== PE 14:0_20:5 ==

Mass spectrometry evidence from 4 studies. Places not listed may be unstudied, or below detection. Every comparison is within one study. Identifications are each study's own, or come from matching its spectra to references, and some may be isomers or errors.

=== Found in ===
* MCF-7 cells (Homo sapiens) [1 study]
* Hep3B cells (Homo sapiens) [1 study]
* feces (Mus musculus) [1 study]
* optic tectum (Xenopus laevis) [1 study]

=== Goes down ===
* oleic acid (24 h) vs basal medium, in wild-type PNPLA3 cells [human Hep3B cells expressing wild-type PNPLA3]: 6.8-fold (n=12)
* oleic acid (24 h) vs basal medium, in PNPLA3(I148M) cells [human Hep3B cells expressing PNPLA3(I148M)]: 14-fold (n=12)